**Homo sapiens CD79A – B-cell antigen receptor complex-associated protein alpha chain**

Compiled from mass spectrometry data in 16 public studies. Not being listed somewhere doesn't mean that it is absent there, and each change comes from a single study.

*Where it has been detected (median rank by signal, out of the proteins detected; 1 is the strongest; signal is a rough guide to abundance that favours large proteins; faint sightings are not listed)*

• tonsil [rank 1100 of 5000 (1 study)]
• Ramos cells [rank 1400 of 5500 (4 studies, 1000 to 1900)]
• JeKo-1 cells [rank 1400 of 5500 (1 study)]
• RC-K8 cells [rank 3300 of 7800 (1 study)]
• RS4;11 cells [rank 3300 of 5800 (1 study)]
• SD-1 cells [rank 3400 of 5700 (1 study)]
• OCI-Ly1 cells [rank 4600 of 7900 (1 study)]

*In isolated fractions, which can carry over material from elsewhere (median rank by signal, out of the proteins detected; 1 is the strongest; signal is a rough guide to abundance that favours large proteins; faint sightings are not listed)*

• BJAB cells, cell surface [rank 69 of 940 (1 study)]
• B cells, cell surface [rank 76 of 380 (1 study)]

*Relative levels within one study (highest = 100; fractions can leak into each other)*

• RS4;11 cells cell surface 100, EBV B lymphoblastoid cells cell surface 85, REH cells cell surface 67, KOPN-8 cells cell surface 51, down to BEL-1 cells cell surface 29
• DND-41 cells 100, COG-LL-355h cells 77, MN-60 cells 63, SUP-B15 cells 61, down to MOLT-17 cells 10

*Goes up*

• DOT1L inhibitor plus EZH2 inhibitor vs DMSO — human OCI-Ly8 diffuse large B cell lymphoma cells — 1.6-fold (n=4)

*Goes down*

• EBV infection (2 days) vs uninfected — primary B cells isolated from human peripheral blood and cultured — 1.8-fold (n=3)
• EBV infection (4 days) vs uninfected — primary B cells isolated from human peripheral blood and cultured — 2.3-fold (n=3)
• EBV infection (7 days) vs uninfected — primary B cells isolated from human peripheral blood and cultured — 2.2-fold (n=3)
• EBV infection (14 days) vs uninfected — primary B cells isolated from human peripheral blood and cultured — 2.1-fold (n=3)
• EBV infection (28 days) vs uninfected — primary B cells isolated from human peripheral blood and cultured — 2.4-fold (n=3)
• CTL019 CAR-T cells (3 days) vs no CAR-T cells, non-targeting control — human JeKo-1 mantle cell lymphoma cells with CRISPR activation — 4.3-fold (n=3)

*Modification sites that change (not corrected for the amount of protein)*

• K225 ubiquitination (GlyGly on lysine) (P11912): CSK inhibitor (5 min) vs DMSO — human TMD8 B-cell lymphoma cells — 3-fold higher (n=2)
• K225 ubiquitination (GlyGly on lysine) (P11912): 3-IB-PP1 (5 min) vs DMSO — human TMD8 B-cell lymphoma cells expressing analog-sensitive CSK-T266G — 2.2-fold higher (n=3)
• S215 phosphorylation (P11912): 30 min anti-IgM stimulation vs unstimulated, both with DMSO solvent — human BL-2 Burkitt lymphoma cells — 1.4-fold lower (n=2)
• Y188 tyrosine phosphorylation (P11912): CSK inhibitor (15 min) vs DMSO — human HBL1 B-cell lymphoma cells — 2-fold lower (n=3)
• Y188 tyrosine phosphorylation (P11912): CSK inhibitor (120 min) vs DMSO — human HBL1 B-cell lymphoma cells — 2.2-fold lower (n=3)
• Y210 phosphorylation (P11912): 30 min anti-IgM stimulation vs unstimulated, both with DMSO solvent — human BL-2 Burkitt lymphoma cells — 2.4-fold higher (n=2)
• Y210 tyrosine phosphorylation (P11912): CSK inhibitor (120 min) vs DMSO — human HBL1 B-cell lymphoma cells — 2.6-fold lower (n=3)
• Y210 tyrosine phosphorylation (P11912): 3-IB-PP1 (15 min) vs DMSO — human TMD8 B-cell lymphoma cells expressing analog-sensitive CSK-T266G — 4.2-fold higher (n=2)